# Bos taurus PDP1 ([Pyruvate dehydrogenase [acetyl-transferring]]-phosphatase 1, mitochondrial)

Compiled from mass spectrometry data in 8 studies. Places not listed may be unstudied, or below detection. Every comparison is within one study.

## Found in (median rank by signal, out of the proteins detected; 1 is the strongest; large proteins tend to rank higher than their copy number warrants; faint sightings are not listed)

• sperm  rank 630 of 2100 (2 studies, 520 to 740)
• arcuate nucleus  rank 1700 of 4300 (1 study)
• anterior pituitary  rank 2100 of 3800 (1 study)
• kidney  rank 2600 of 5200 (1 study)
• granulosa cells  rank 2500 of 4100 (1 study)
• myoblasts  rank 3000 of 4800 (1 study)

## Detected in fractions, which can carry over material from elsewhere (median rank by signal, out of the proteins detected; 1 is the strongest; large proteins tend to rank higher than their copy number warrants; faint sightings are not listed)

• heart, mitochondria  rank 960 of 3500 (1 study)